## GUSB, Glucuronidase beta in Callithrix jacchus [F7IQ41]

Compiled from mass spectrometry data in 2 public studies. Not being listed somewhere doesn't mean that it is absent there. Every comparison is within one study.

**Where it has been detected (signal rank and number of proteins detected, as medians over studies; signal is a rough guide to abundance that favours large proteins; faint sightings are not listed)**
testis: #1200 of 2500 (1 study)
testicular peritubular cells: #1300 of 2200 (1 study)

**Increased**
bleomycin (25 µg/ml, 24 h, analysed after 10 days) vs DMSO vehicle [immortalized marmoset testicular peritubular cells (iMKTPC) in culture]: 2.3-fold (n=4)